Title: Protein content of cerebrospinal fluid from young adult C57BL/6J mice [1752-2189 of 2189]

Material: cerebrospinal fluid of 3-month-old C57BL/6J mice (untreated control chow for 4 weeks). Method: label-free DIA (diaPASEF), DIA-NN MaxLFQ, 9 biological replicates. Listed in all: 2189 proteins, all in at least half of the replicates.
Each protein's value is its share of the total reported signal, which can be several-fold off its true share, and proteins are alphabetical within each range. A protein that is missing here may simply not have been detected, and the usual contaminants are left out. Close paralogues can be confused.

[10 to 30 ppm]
- 5430401F13Rik
- A4galt
- Abi3bp
- Acadm
- Acot1
- Actn1
- Acvr1
- Adam12
- Adcyap1
- Adh1
- Agl
- Ahnak2
- Alad
- Albfm1
- Alpl
- Angptl3
- Anp32e
- Antxr1
- Anxa11
- Apex1
- Apip
- Apoc4
- Arcn1
- Arpc5
- Aspn
- Atp2a1
- Atp6v1a
- Atp6v1g1
- Atp6v1h
- Atrnl1
- B3galt6
- Bace1
- Bag3
- Bax
- Bin1
- Bmp3
- Brk1
- C1qtnf3
- C1qtnf5
- Ca11
- Ca4
- Cab39
- Capn3
- Capza1
- Cast
- Cbr3
- Cct6a
- Cdh12
- Cdnf
- Ceacam16
- Chrd
- Chrdl1
- Chst1
- Chst10
- Chst12
- Cirbp
- Ckmt1
- Clec4f
- Clic6
- Cln5
- Cnpy3
- Cnpy4
- Cnrip1
- Col11a1
- Comt
- Copa
- Copb1
- Cops4
- Coro1a
- Cpb1
- Cpped1
- Crb2
- Creld1
- Cse1l
- Dars1
- Dcbld2
- Ddx3y
- Dnpep
- Dscaml1
- Dspp
- Dusp3
- Dync1h1
- Eef1d
- Efhd2
- Egflam
- Ehd2
- Eif3j1
- Eif4ebp1
- Eif4h
- Eif6
- Ephx2
- Esam
- Etfb
- Ext1
- Fam171b
- Fam20b
- Fap
- Fcgrt
- Fdps
- Fgl1
- Flnb
- Flnc
- Flrt2
- Fnta
- Folh1
- Fuom
- Fut11
- Gars1
- Gart
- Gbe1
- Gclc
- Gfus
- Gmds
- Gmppb
- Gng2
- Gp1ba
- Gpt
- Gpx4
- Gria2
- Gss
- Gstm7
- Gstz1
- Gyg1
- Hal
- Hars2
- Hhip
- Hmgcs1
- Hnrnpdl
- Hpcal1
- Hs6st1
- Hspa13
- Hspa4l
- Hsph1
- Iah1
- Icam2
- Idh3a
- Idi1
- Igdcc4
- Ighv1-34
- Ighv1-5
- Ighv1-62-2
- Igkv16-104
- Il34
- Ipo5
- Iqgap1
- Isg15
- Islr2
- Isoc1
- Itm2a
- Jam2
- Kcnj13
- Kdm5a
- Kiaa1549
- L3hypdh
- Lamtor3
- Lap3
- Lingo2
- Lipa
- Lmnb1
- Lnpep
- Lrfn1
- Lrfn5
- Lrrc4c
- Lsm8
- Lsr
- Ly6g6e
- Macrod1
- Map2
- Mapk1
- Mapre1
- Mat2b
- Mcfd2
- Mesd
- Mettl21A
- Mmp14
- Mri1
- Mtap
- Mug2
- Myl1
- Nae1
- Nasp
- Ndrg1
- Neto2
- Nit2
- Npc1
- Npl
- Nradd
- Nt5c3a
- Ntng2
- Nucb2
- Nxn
- Nxpe3
- Oat
- Ola1
- Olfm2
- Oplah
- Ostf1
- Oxct1
- P10404 (MLV-related proviral Env polyprotein)
- Pabpc1
- Pabpc6
- Pafah1b3
- Palm
- Pamr1
- Papln
- Parp1
- Pcdha4
- Pcdhga10
- Pcsk9
- Pdap1
- Pdcd6
- Pdgfrb
- Pdhb
- Pfdn1
- Pfkl
- Pin1
- Pkd1
- Pkp1
- Plekhb2
- Plxna1
- Plxna2
- Plxna3
- Plxna4
- Plxnc1
- Plxnd1
- Ppp2r2a
- Ppp4c
- Prkar2a
- Proz
- Psmb5
- Psmb8
- Psmc3
- Psmc5
- Psmd3
- Psmd5
- Psph
- Ptbp1
- Ptpru
- Rab3a
- Rab4b
- Rap1gds1
- Rbm8a
- Rcn3
- Rpl10
- Rpl36a
- Rpl38
- Rpl5
- Rpl8
- Rps17
- Rps7
- S1pr1
- Sae1
- Samhd1
- Sar1a
- Scgb1b11
- Scrn3
- Sdk1
- Sec13
- Selenof
- Sema4a
- Sema4d
- Sema6c
- Septin11
- Septin2
- Serpina9
- Serpinb1b
- Serpinb6d
- Serpinh1
- Setd7
- Sfrp4
- Sgta
- Slc25a3
- Slc39a12
- Slitrk2
- Smpdl3b
- Sms
- Snd1
- Snrpd2
- Snrpd3
- Snx6
- Spint1
- Sri
- Srsf7
- Srsf9
- St8sia4
- Strap
- Stx12
- Syncrip
- Tars1
- Tax1bp3
- Thbs3
- Thsd7a
- Tie1
- Tmem108
- Tmem130
- Tnpo1
- Tollip
- Tom1l2
- Tpbg
- Tpmt
- Tra2b
- Trhde
- Trim28
- Tsn
- Uba3
- Ube2k
- Usp14
- Vbp1
- Vdac1
- Xpo1
- Ykt6

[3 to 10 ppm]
- Abat
- Acat1
- Ahcyl2
- Aldh4a1
- Anxa4
- Anxa7
- Arhgap1
- Arpin
- Asns
- Atg3
- Atp2b2
- Atp6v1d
- Atxn10
- AW551984
- B3galt5
- Calm4
- Caprin1
- Cct5
- Chil3
- Cops3
- Coro1b
- Ctps2
- Ctrb1
- Cygb
- Dctn1
- Dcxr
- Ddx21
- Dhx9
- Dpp4
- Eif3c
- Eif4a3l1
- Eif5
- Eprs1
- Extl1
- Flt3
- Flt4
- Gabarapl2
- Gal3st3
- Galnt17
- Galnt6
- Glce
- Glmp
- Gorasp2
- Gsdma2
- Hars1
- Ighv11-1
- Ilf3
- Ilk
- Ipo7
- Ivd
- Kars1
- Kif5b
- Lactb2
- Lcmt1
- Lman2l
- Lrp4
- Luc7l2
- Lzic
- Manea
- Map1a
- Megf11
- Mepe
- Met
- Mvp
- Napa
- Nars1
- Ndufv2
- Nedd4
- Nefm
- Nell1
- Nhlrc2
- Niban2
- Nt5e
- Omp
- P01671 (Ig kappa chain V-III region PC 7175)
- Padi2
- Pcdh18
- Pcdhgb1
- Pcsk5
- Pcyox1l
- Pepd
- Pfas
- Phyhd1
- Pkia
- Plin3
- Pof1b
- Ppp2r2b
- Psmc1
- Psmc2
- Psmd1
- Psmd11
- Psmd12
- Psmd13
- Psmd14
- Rars1
- Rpl29
- Rras2
- Rsu1
- Rtn1
- RTRAF
- Ruvbl2
- Serf2
- Sf1
- Sfrp1
- Slc6a11
- Snap25
- Snx12
- St6galnac2
- St6galnac5
- Sulf1
- Syt1
- Tardbp
- Tceal6
- Tenm1
- Thnsl2
- Trappc3
- Tsr2
- Tubb3
- Uba2
- Vps26b
- Xylt2

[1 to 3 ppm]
- Csk
- Eif4b
- Hebp2
- Ift22
- Prepl
- Serpine1